**Chlamydomonas reinhardtii heme oxygenase (biliverdin-producing) (CHLRE_10g423500v5)**

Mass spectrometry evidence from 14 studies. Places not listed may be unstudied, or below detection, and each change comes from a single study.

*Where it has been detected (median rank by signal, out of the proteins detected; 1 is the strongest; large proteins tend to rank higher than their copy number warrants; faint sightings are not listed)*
cultured cells	no. 680 of 2600 (12 studies, middle half 550 to 980)

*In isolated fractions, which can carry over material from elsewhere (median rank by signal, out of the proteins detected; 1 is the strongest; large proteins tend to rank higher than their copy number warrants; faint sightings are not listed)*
thylakoids, BN-PAGE gel region	no. 200 of 820 (1 study)

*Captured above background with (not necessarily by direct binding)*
anti-HA pull-downs of plastid ribosomes (uL5c-HA) from Chlamydomonas reinhardtii CC-1690 cells vs anti-HA pull-downs from Chlamydomonas reinhardtii CC-1690 cells without HA-tagged protein | uL5c-HA pull-down vs untagged control, both at 25 °C | quantified only in L5-HA 25C (n=3)
anti-HA pull-downs of plastid ribosomes (uL5c-HA) from Chlamydomonas reinhardtii CC-1690 cells vs anti-HA pull-downs from Chlamydomonas reinhardtii CC-1690 cells without HA-tagged protein | uL5c-HA pull-down vs untagged control, both after 180 min at 40 °C | 18× (n=3)